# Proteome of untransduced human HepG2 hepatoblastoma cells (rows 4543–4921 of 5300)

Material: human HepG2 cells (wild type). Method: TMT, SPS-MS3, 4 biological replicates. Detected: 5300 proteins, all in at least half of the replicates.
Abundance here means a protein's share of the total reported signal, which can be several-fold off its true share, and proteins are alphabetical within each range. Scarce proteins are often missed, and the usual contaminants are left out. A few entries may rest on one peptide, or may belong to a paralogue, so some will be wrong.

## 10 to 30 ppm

- AASDH
- ABHD5
- ACAD11
- ACSM2B
- ADAM17
- ADCK1
- AKAP9
- ALKBH1
- AMACR
- ANK2
- ANKRD40
- APOM
- ARHGAP5
- ARHGEF16
- ARID4A
- ARMC6
- ATP5IF1
- ATP5MK
- ATPAF1
- BAG4
- BEND3
- BLTP1
- BLTP3B
- BRAP
- BRD8
- BRWD1
- BST2
- BUB1
- C7
- CASP10
- CCDC59
- CCZ1B
- CDIPT
- CHAC2
- CHP1
- CIC
- CIZ1
- CLP1
- CMIP
- CMTM3
- CMTM6
- COQ8B
- COX19
- CPN2
- CSNK1D
- CTBS
- CUSTOS
- CWC25
- CYB5A
- DCPS
- DDA1
- DDC
- DDX52
- DERL1
- DGCR2
- DIS3L
- DNAJC16
- DNAJC5
- DNPH1
- DQX1
- EDRF1
- EEF1AKMT1
- EIF4G3
- ELMO2
- ELOA
- EOGT
- ERCC2
- ERGIC2
- ERI1
- EXOC3
- EXT1
- FADS1
- FAM120B
- FAM8A1
- FBXL12
- FCHSD2
- FGFR1
- FILIP1L
- GID8
- GNB1L
- GNG5
- GPATCH4
- GTF2A2
- H2AC18
- HEBP2
- HEXIM1
- HEXIM2
- HMOX1
- IGFBP2
- IKBKG
- ISG20L2
- JRK
- JTB
- KDM5A
- LCP1
- LHPP
- LPCAT4
- LRCH2
- LRIF1
- LSG1
- LYRM7
- MAZ
- MBD2
- MED24
- METTL16
- METTL5
- MFAP1
- MRPS11
- MRPS30
- MRS2
- MT1E
- MT1G
- MTHFSD
- MTM1
- MVB12B
- NAALAD2
- NADK
- NCOR1
- NDE1
- NES
- NFATC2
- NFIC
- NFYC
- NISCH
- NME6
- NR3C1
- NT5DC3
- OARD1
- OGFOD2
- OGFOD3
- OTUD4
- PAAF1
- PCNP
- PCSK9
- PDF
- PEX1
- PFN2
- PHF20
- PHF23
- PHLDB2
- PLLP
- PLPP3
- PNPLA4
- POLE3
- POLR1F
- POLR3C
- PPFIA1
- PRG4
- PRKAR1B
- PROSER2
- PRRC2B
- PTPMT1
- PTPN9
- PTRHD1
- RAB11FIP4
- RAB1B
- RAB21
- RAB4B
- RABEP1
- RABGEF1
- RABL2B
- RAD51
- RALGAPA2
- RERE
- RIOK2
- RMDN2
- RNASE4
- RNASEH2C
- RNF126
- RPL39
- RPUSD4
- RTN4IP1
- SAT2
- SBF1
- SCAP
- SEPHS2
- SERPINB8
- SEZ6L2
- SHMT1
- SIL1
- SIRT2
- SIRT3
- SKP2
- SLAIN2
- SLC20A1
- SLC30A5
- SLC5A6
- SMG7
- SNF8
- SNIP1
- SPNS1
- SPOUT1
- SS18
- SSH3
- STK17A
- SURF1
- SYVN1
- TAB2
- TAPBPL
- TARBP2
- TBC1D13
- TGFBRAP1
- THG1L
- TK2
- TMEM87A
- TNFAIP8L3
- TNRC6B
- TOM1L1
- TSC22D4
- TSPAN6
- TTF2
- TTL
- TTYH3
- UBE2C
- UBR1
- URB2
- USP25
- USP3
- USP40
- VTI1B
- WDR41
- WDR48
- WDR5B
- WIPI1
- WRAP53
- XPO6
- YWHAH
- ZCCHC2
- ZFAND2B
- ZNF143
- ZNF428
- ZNF516
- ZNF574
- ZNF598
- ZNF706

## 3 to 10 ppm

- AAMDC
- ABCC10
- ABCD4
- ABCG2
- AKAP12
- AKT1
- ALG9
- ALKBH5
- AMBRA1
- ANG
- ATG2A
- ATG4B
- ATP11C
- ATP5F1EP2
- ATP5PF
- BCL2L1
- BCOR
- BDH1
- BFAR
- BPNT2
- BTN3A3
- BUD23
- C8A
- CA13
- CACTIN
- CBX5
- CCDC88C
- CD276
- CD99L2
- CDC25C
- CHAF1B
- CHMP2A
- CHPF
- CKMT2
- CMC1
- COA5
- COCH
- DCBLD1
- DENR
- DIAPH2
- DMAC2
- DNAJB2
- DPH2
- DPM3
- DYRK1A
- EGFR
- EIF4E2
- EIF4EBP2
- ELOVL5
- EMILIN1
- FAM234A
- FAM83G
- FAM83H
- FBXO4
- FOXP4
- GALNS
- GATD1
- GCDH
- GDF15
- GGPS1
- GPN1
- GPR89B
- HARS2
- HERC2
- INO80B
- KCMF1
- KCTD3
- LRCH4
- MAL2
- MELTF
- MEN1
- MERTK
- MFSD10
- MICB
- MIDEAS
- MITD1
- MKNK1
- MRI1
- MRM2
- MRTFB
- MZT2A
- NBN
- NEDD1
- NFIL3
- NFRKB
- NMNAT3
- NOL3
- NSMCE3
- NUDT3
- OTC
- OTUD6B
- P2RX4
- PEX3
- PIP4P1
- PIP5K1A
- PRDM11
- PROM1
- PTPRM
- PYCR3
- RACGAP1
- RAD54L2
- RBM33
- RBM7
- RCCD1
- RIC1
- RTL8B
- SAP30
- SENP3
- SH3BGRL2
- SLC10A7
- SMIM7
- SOX13
- SP3
- TACC2
- TAF1B
- TAF1C
- TASOR2
- TBC1D20
- TBC1D2B
- TEAD1
- TMC4
- TMEM126A
- TMEM185B
- TMEM192
- TMEM201
- TMEM41A
- TMTC4
- TOMM6
- TRAPPC13
- TRMT13
- UBE2H
- UBE3D
- UGT2B28
- UNC119B
- UNC13B
- USP32
- VKORC1
- WDR4
- WDR59
- ZBED1
- ZBTB17
- ZDHHC13
- ZDHHC3
- ZNF385B